## Subcellular compartment assignments of proteins in unstimulated mouse liver (1 to 216 of 432)

Mouse liver was homogenized and separated by sequential detergent-based fractionation into six fractions enriched for cytosol, membrane organelles, nucleus, chromatin and insoluble material. Each fraction was analysed by label-free data-independent acquisition mass spectrometry, and proteins were assigned to a compartment from their distribution across the fractions. The livers came from untreated control mice in an EGF stimulation experiment.

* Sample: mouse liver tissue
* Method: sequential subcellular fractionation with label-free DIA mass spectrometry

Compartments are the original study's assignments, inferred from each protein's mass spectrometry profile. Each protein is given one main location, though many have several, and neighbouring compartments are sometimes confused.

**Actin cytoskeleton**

| gene | description | note |
| --- | --- | --- |
| Actbl2 | Beta-actin-like protein 2 |  |
| Actn1 | Alpha-actinin-1 |  |
| Actr10 | Actin-related protein 10 |  |
| Actr2 | Actin-related protein 2 |  |
| Actr3 | Actin-related protein 3 |  |
| Arpc1b | Actin-related protein 2/3 complex subunit 1B |  |
| Arpc2 | Actin-related protein 2/3 complex subunit 2 |  |
| Arpc3 | Actin-related protein 2/3 complex subunit 3 |  |
| Arpc4 | Actin-related protein 2/3 complex subunit 4 |  |
| Arpc5 | Actin-related protein 2/3 complex subunit 5 |  |
| Arpc5l | Actin-related protein 2/3 complex subunit 5-like protein |  |
| Cap1 | Adenylyl cyclase-associated protein 1 | UniProt gives cell membrane |
| Capza1 | F-actin-capping protein subunit alpha-1 |  |
| Capza2 | F-actin-capping protein subunit alpha-2 |  |
| Capzb | F-actin-capping protein subunit beta |  |
| Cfl1 | Cofilin-1 |  |
| Cfl2 | Cofilin-2 |  |
| Coro1b | Coronin-1B |  |
| Dctn4 | Dynactin subunit 4 |  |
| Flnb | Filamin-B |  |
| Fscn1 | Fascin |  |
| Lasp1 | LIM and SH3 domain protein 1 |  |
| Pfn1 | Profilin-1 |  |
| Tln2 | Talin-2 |  |
| Tmod3 | Tropomodulin-3 |  |
| Tpm1 | Tropomyosin alpha-1 chain |  |
| Tpm3 | Tropomyosin alpha-3 chain |  |
| Tpm4 | Tropomyosin alpha-4 chain |  |

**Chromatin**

| gene | name |
| --- | --- |
| Ddx18 | ATP-dependent RNA helicase DDX18 |
| H1-2 | Histone H1.2 |
| H1-4 | Histone H1.4 |
| Hmgb2 | High mobility group protein B2 |
| Msh2 | DNA mismatch repair protein Msh2 |
| Smc1a | Structural maintenance of chromosomes protein 1A |
| Smc3 | Structural maintenance of chromosomes protein 3 |
| Smchd1 | Structural maintenance of chromosomes flexible hinge domain-containing protein 1 |
| Ssrp1 | FACT complex subunit SSRP1 |
| Supt16h | FACT complex subunit SPT16 |

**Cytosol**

| gene name | protein |
| --- | --- |
| Aars1 | Alanine--tRNA ligase, cytoplasmic |
| Atg3 | Ubiquitin-like-conjugating enzyme ATG3 |
| Cars1 | Cysteine--tRNA ligase, cytoplasmic |
| Cbr1 | Carbonyl reductase [NADPH] 1 |
| Cdc37 | Hsp90 co-chaperone Cdc37 |
| Cndp2 | Cytosolic non-specific dipeptidase |
| Dpyd | Dihydropyrimidine dehydrogenase [NADP(+)] |
| Eif5b | Eukaryotic translation initiation factor 5B |
| Fah | Fumarylacetoacetase |
| Gale | UDP-glucose 4-epimerase |
| Galk1 | Galactokinase |
| Galm | Galactose mutarotase |
| Gart | Trifunctional purine biosynthetic protein adenosine-3 |
| Gbe1 | 1,4-alpha-glucan-branching enzyme |
| Gfus | GDP-L-fucose synthase |
| Glo1 | Lactoylglutathione lyase |
| Gss | Glutathione synthetase |
| Gstt1 | Glutathione S-transferase theta-1 |
| Hprt1 | Hypoxanthine-guanine phosphoribosyltransferase |
| Hspa4 | Heat shock 70 kDa protein 4 |
| Impa1 | Inositol monophosphatase 1 |
| Mat2a | S-adenosylmethionine synthase isoform type-2 |
| Mpi | Mannose-6-phosphate isomerase |
| Mvd | Diphosphomevalonate decarboxylase |
| Naprt | Nicotinate phosphoribosyltransferase |
| Oplah | 5-oxoprolinase |
| Pgls | 6-phosphogluconolactonase |
| Pgm1 | Phosphoglucomutase-1 |
| Pgm3 | Phosphoacetylglucosamine mutase |
| Ppcs | Phosphopantothenate--cysteine ligase |
| Ppm1f | Protein phosphatase 1F |
| Prdx2 | Peroxiredoxin-2 |
| Qprt | Nicotinate-nucleotide pyrophosphorylase [carboxylating] |
| Sars1 | Serine--tRNA ligase, cytoplasmic |
| Sgta | Small glutamine-rich tetratricopeptide repeat-containing protein alpha |
| Srm | Spermidine synthase |
| Taldo1 | Transaldolase |
| Txndc17 | Thioredoxin domain-containing protein 17 |
| Uap1l1 | UDP-N-acetylhexosamine pyrophosphorylase-like protein 1 |
| Uba6 | Ubiquitin-like modifier-activating enzyme 6 |

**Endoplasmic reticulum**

| symbol | protein name |
| --- | --- |
| Alg11 | GDP-Man:Man(3)GlcNAc(2)-PP-Dol alpha-1,2-mannosyltransferase |
| Asph | Aspartyl/asparaginyl beta-hydroxylase |
| Atp2a2 | Sarcoplasmic/endoplasmic reticulum calcium ATPase 2 |
| Canx | Calnexin |
| Colgalt1 | Procollagen galactosyltransferase 1 |
| Cyp51a1 | Lanosterol 14-alpha demethylase |
| Ddost | Dolichyl-diphosphooligosaccharide--protein glycosyltransferase 48 kDa subunit |
| Dhcr7 | 7-dehydrocholesterol reductase |
| Dhrs7b | Dehydrogenase/reductase SDR family member 7B |
| Dpm3 | Dolichol-phosphate mannosyltransferase subunit 3 |
| Emc3 | ER membrane protein complex subunit 3 |
| Ephx1 | Epoxide hydrolase 1 |
| Erlec1 | Endoplasmic reticulum lectin 1 |
| Erlin1 | Erlin-1 |
| Ermp1 | Endoplasmic reticulum metallopeptidase 1 |
| Erp29 | Endoplasmic reticulum resident protein 29 |
| Erp44 | Endoplasmic reticulum resident protein 44 |
| Fkbp2 | Peptidyl-prolyl cis-trans isomerase FKBP2 |
| Fkbp9 | Peptidyl-prolyl cis-trans isomerase FKBP9 |
| Gpaa1 | GPI-anchor transamidase component GPAA1 |
| Gpat4 | Glycerol-3-phosphate acyltransferase 4 |
| H6pd | GDH/6PGL endoplasmic bifunctional protein |
| Itpr2 | Inositol 1,4,5-trisphosphate-gated calcium channel ITPR2 |
| Lpgat1 | Acyl-CoA:lysophosphatidylglycerol acyltransferase 1 |
| Lss | Lanosterol synthase |
| Mia3 | Transport and Golgi organization protein 1 homolog |
| Minpp1 | Multiple inositol polyphosphate phosphatase 1 |
| Mogs | Mannosyl-oligosaccharide glucosidase |
| P4hb | Protein disulfide-isomerase |
| Pdia3 | Protein disulfide-isomerase A3 |
| Pdia4 | Protein disulfide-isomerase A4 |
| Pdia5 | Protein disulfide-isomerase A5 |
| Pigs | GPI-anchor transamidase component PIGS |
| Plod3 | Multifunctional procollagen lysine hydroxylase and glycosyltransferase LH3 |
| Por | NADPH--cytochrome P450 reductase |
| Rcn1 | Reticulocalbin-1 |
| Rdh11 | Retinol dehydrogenase 11 |
| Reep6 | Receptor expression-enhancing protein 6 |
| Rpn1 | Dolichyl-diphosphooligosaccharide--protein glycosyltransferase subunit 1 |
| Sec61a1 | Protein transport protein Sec61 subunit alpha isoform 1 |
| Sec61b | Protein transport protein Sec61 subunit beta |
| Sec62 | Translocation protein SEC62 |
| Sec63 | Translocation protein SEC63 homolog |
| Serpinh1 | Serpin H1 |
| Sgpl1 | Sphingosine-1-phosphate lyase 1 |
| Slc27a4 | Long-chain fatty acid transport protein 4 |
| Slc33a1 | Acetyl-coenzyme A transporter 1 |
| Spcs2 | Signal peptidase complex subunit 2 |
| Spcs3 | Signal peptidase complex subunit 3 |
| Srpra | Signal recognition particle receptor subunit alpha |
| Ssr1 | Translocon-associated protein subunit alpha |
| Stt3b | Dolichyl-diphosphooligosaccharide--protein glycosyltransferase subunit STT3B |
| Tbl2 | Transducin beta-like protein 2 |
| Tecr | Very-long-chain enoyl-CoA reductase |
| Tmx1 | Thioredoxin-related transmembrane protein 1 |
| Tmx3 | Protein disulfide-isomerase TMX3 |
| Txndc12 | Thioredoxin domain-containing protein 12 |
| Txndc5 | Thioredoxin domain-containing protein 5 |
| Ubac2 | Ubiquitin-associated domain-containing protein 2 |

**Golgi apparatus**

| symbol | description |
| --- | --- |
| B3gat3 | Galactosylgalactosylxylosylprotein 3-beta-glucuronosyltransferase 3 |
| Golga5 | Golgin subfamily A member 5 |
| Golim4 | Golgi integral membrane protein 4 |
| Man1a1 | Mannosyl-oligosaccharide 1,2-alpha-mannosidase IA |
| Man2a1 | Alpha-mannosidase 2 |
| Mgat1 | Alpha-1,3-mannosyl-glycoprotein 2-beta-N-acetylglucosaminyltransferase |
| Mgat2 | Alpha-1,6-mannosyl-glycoprotein 2-beta-N-acetylglucosaminyltransferase |

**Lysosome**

| gene | name |
| --- | --- |
| Ctsa | Lysosomal protective protein |
| Ctsb | Cathepsin B |
| Ctsd | Cathepsin D |
| Dpp7 | Dipeptidyl peptidase 2 |
| Gaa | Lysosomal alpha-glucosidase |
| Gns | N-acetylglucosamine-6-sulfatase |
| Hexa | Beta-hexosaminidase subunit alpha |
| Hexb | Beta-hexosaminidase subunit beta |
| Lipa | Lysosomal acid lipase/cholesteryl ester hydrolase |
| Man2b1 | Lysosomal alpha-mannosidase |
| Manba | Beta-mannosidase |
| Naga | Alpha-N-acetylgalactosaminidase |
| Naglu | Alpha-N-acetylglucosaminidase |
| Psap | Prosaposin |
| Scarb2 | Lysosome membrane protein 2 |
| Sidt2 | SID1 transmembrane family member 2 |
| Tpp1 | Tripeptidyl-peptidase 1 |

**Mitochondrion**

| gene | description |
| --- | --- |
| Aars2 | Alanine--tRNA ligase, mitochondrial |
| Abcb7 | Iron-sulfur clusters transporter ABCB7, mitochondrial |
| Acaa2 | 3-ketoacyl-CoA thiolase, mitochondrial |
| Acad8 | Isobutyryl-CoA dehydrogenase, mitochondrial |
| Acads | Short-chain specific acyl-CoA dehydrogenase, mitochondrial |
| Acadsb | Short/branched chain specific acyl-CoA dehydrogenase, mitochondrial |
| Acat1 | Acetyl-CoA acetyltransferase, mitochondrial |
| Aco2 | Aconitate hydratase, mitochondrial |
| Agk | Acylglycerol kinase, mitochondrial |
| Ak4 | Adenylate kinase 4, mitochondrial |
| Aldh1b1 | Aldehyde dehydrogenase X, mitochondrial |
| Aldh2 | Aldehyde dehydrogenase, mitochondrial |
| Aldh4a1 | Delta-1-pyrroline-5-carboxylate dehydrogenase, mitochondrial |
| Aldh5a1 | Succinate-semialdehyde dehydrogenase, mitochondrial |
| Atp5f1c | ATP synthase F(1) complex subunit gamma, mitochondrial |
| Atp5f1d | ATP synthase F(1) complex subunit delta, mitochondrial |
| Atp5mg | ATP synthase F(0) complex subunit g, mitochondrial |
| Atp5pd | ATP synthase peripheral stalk subunit d, mitochondrial |
| Atp5pf | ATP synthase peripheral stalk subunit F6, mitochondrial |
| Clpp | ATP-dependent Clp protease proteolytic subunit, mitochondrial |
| Clybl | Citramalyl-CoA lyase, mitochondrial |
| Coq5 | 2-methoxy-6-polyprenyl-1,4-benzoquinol methylase, mitochondrial |
| Coq8a | Atypical kinase COQ8A, mitochondrial |
| Coq9 | Ubiquinone biosynthesis protein COQ9, mitochondrial |
| Cox4i1 | Cytochrome c oxidase subunit 4 isoform 1, mitochondrial |
| Cox5b | Cytochrome c oxidase subunit 5B, mitochondrial |
| Cox6c | Cytochrome c oxidase subunit 6C |
| Cpt2 | Carnitine O-palmitoyltransferase 2, mitochondrial |
| Cs | Citrate synthase, mitochondrial |
| Cyc1 | Cytochrome c1, heme protein, mitochondrial |
| Dbt | Lipoamide acyltransferase component of branched-chain alpha-keto acid dehydrogenase complex, mitochondrial |
| Dhodh | Dihydroorotate dehydrogenase (quinone), mitochondrial |
| Dlat | Dihydrolipoyllysine-residue acetyltransferase component of pyruvate dehydrogenase complex, mitochondrial |
| Dld | Dihydrolipoyl dehydrogenase, mitochondrial |
| Dmac2l | ATP synthase subunit s, mitochondrial |
| Echs1 | Enoyl-CoA hydratase, mitochondrial |
| Eci1 | Enoyl-CoA delta isomerase 1, mitochondrial |
| Etfa | Electron transfer flavoprotein subunit alpha, mitochondrial |
| Etfdh | Electron transfer flavoprotein-ubiquinone oxidoreductase, mitochondrial |
| Fdxr | NADPH:adrenodoxin oxidoreductase, mitochondrial |
| Fech | Ferrochelatase, mitochondrial |
| Gatb | Glutamyl-tRNA(Gln) amidotransferase subunit B, mitochondrial |
| Glud1 | Glutamate dehydrogenase 1, mitochondrial |
| Gpd2 | Glycerol-3-phosphate dehydrogenase, mitochondrial |
| Hadha | Trifunctional enzyme subunit alpha, mitochondrial |
| Hibch | 3-hydroxyisobutyryl-CoA hydrolase, mitochondrial |
| Idh3a | Isocitrate dehydrogenase [NAD] subunit alpha, mitochondrial |
| Idh3b | Isocitrate dehydrogenase [NAD] subunit, mitochondrial |
| Idh3g | Isocitrate dehydrogenase [NAD] subunit gamma 1, mitochondrial |
| Ivd | Isovaleryl-CoA dehydrogenase, mitochondrial |
| Lars2 | Probable leucine--tRNA ligase, mitochondrial |
| Letm1 | Mitochondrial proton/calcium exchanger protein |
| Mmut | Methylmalonyl-CoA mutase, mitochondrial |
| Mpc2 | Mitochondrial pyruvate carrier 2 |
| Mtif2 | Translation initiation factor IF-2, mitochondrial |

Lysosomal hydrolases (cathepsin D, acid lipase, tripeptidyl-peptidase 1), peroxisomal beta-oxidation enzymes and PEX ATPases, and ER glycosylation and translocation machinery all fall where expected. A single label per protein simplifies proteins that reside in several places. DDX18, for example, is mostly nucleolar but is listed under chromatin.